3'-Sialyl-N-acetyllactosamine

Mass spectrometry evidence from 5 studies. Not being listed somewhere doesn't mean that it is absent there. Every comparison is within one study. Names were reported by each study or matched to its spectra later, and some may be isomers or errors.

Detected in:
  urine (Homo sapiens) — 3 studies

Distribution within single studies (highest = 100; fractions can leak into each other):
  Mus musculus: basal ganglia 100, cerebral cortex 92, hippocampus 90, olfactory bulb 87, down to medulla 1

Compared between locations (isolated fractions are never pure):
  cerebellum vs cerebral cortex, both 16 weeks old — Mus musculus — 7.6-fold lower (n=16)
  cerebellum vs cerebral cortex — brain regions of 92-week-old wild-type C57BL/6N mice — 8.1-fold lower (n=16)